# fbp1a – Fructose-1,6-bisphosphatase 1, Danio rerio [Q6PFT1]

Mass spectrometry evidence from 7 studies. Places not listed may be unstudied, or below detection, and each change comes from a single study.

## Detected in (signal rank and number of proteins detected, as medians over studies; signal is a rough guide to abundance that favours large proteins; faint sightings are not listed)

larval trunk: no. 1100 of 5700 (1 study)
eye: no. 1000 of 2700 (1 study)
sperm: no. 1300 of 4700 (1 study)
atrium: no. 1600 of 5300 (1 study)
endothelial cells: no. 1100 of 2000 (1 study)
PAC2 cells: no. 2100 of 6400 (1 study)
ventricle: no. 2400 of 5000 (1 study)

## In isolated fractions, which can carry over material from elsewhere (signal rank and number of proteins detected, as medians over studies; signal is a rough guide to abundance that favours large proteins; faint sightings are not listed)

lens, cortex: no. 300 of 1600 (1 study)
lens, nucleus: no. 320 of 1500 (1 study)

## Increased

zebrafish PAC2 embryonic cell line cultured cells | day 28 (late stationary phase) vs day 4 (early exponential phase) | 1.7-fold (n=3)
zebrafish PAC2 embryonic cell line cultured cells | day 18 (early stationary phase) vs day 7 (mid-exponential phase) | 2.1-fold (n=3)